## Sus scrofa TMEM70 Transmembrane protein 70

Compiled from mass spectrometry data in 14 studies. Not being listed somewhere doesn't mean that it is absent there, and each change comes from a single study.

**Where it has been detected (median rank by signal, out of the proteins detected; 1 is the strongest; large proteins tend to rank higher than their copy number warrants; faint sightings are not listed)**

  cecum; rank 960 of 3500 (1 study)
  heart; rank 790 of 2400 (1 study)
  jejunum; rank 1000 of 3500 (1 study)
  anterior pituitary cells; rank 1500 of 6400 (1 study)
  granulosa cells; rank 1300 of 3100 (1 study)
  sperm; rank 830 of 1300 (1 study)
  heart left ventricle; rank 1400 of 3500 (1 study)
  proximal colon; rank 1400 of 3500 (1 study)
  distal colon; rank 1500 of 3200 (1 study)
  stomach pylorus; rank 1600 of 3000 (1 study)
  left atrium; rank 2200 of 5200 (1 study)
  right ventricle; rank 2200 of 5000 (1 study)
  right atrium; rank 2300 of 5200 (1 study)
  left ventricle; rank 2400 of 5000 (1 study)
  pancreatic ductal organoids; rank 3200 of 8300 (1 study)
  longissimus dorsi muscle; rank 2500 of 5100 (1 study)
  kidney; rank 2100 of 3300 (1 study)
  duodenum; rank 2100 of 3500 (1 study)
  liver; rank 2700 of 5600 (1 study)
  pancreas; rank 3400 of 6900 (1 study)
  lung; rank 3600 of 6100 (1 study)
  caudate nucleus; rank 3600 of 5100 (1 study)

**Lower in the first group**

  longissimus dorsi muscle of large-body Lijiang pigs | 6 months vs 0 months old, large-body Lijiang pigs | 2.2-fold (n=3)